## CYP1B1 – Cytochrome P450 family 1 subfamily B member 1 in Canis lupus

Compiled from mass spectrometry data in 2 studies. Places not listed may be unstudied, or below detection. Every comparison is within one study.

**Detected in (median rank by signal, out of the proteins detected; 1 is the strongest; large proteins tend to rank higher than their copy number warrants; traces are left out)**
mammary tumor — rank 170 of 2000 (1 study)
MDCK cells (Canis lupus familiaris with Influenza A virus) — rank 540 of 1300 (1 study)
SI-6 cells (Canis lupus familiaris with Influenza A virus) — rank 770 of 1300 (1 study)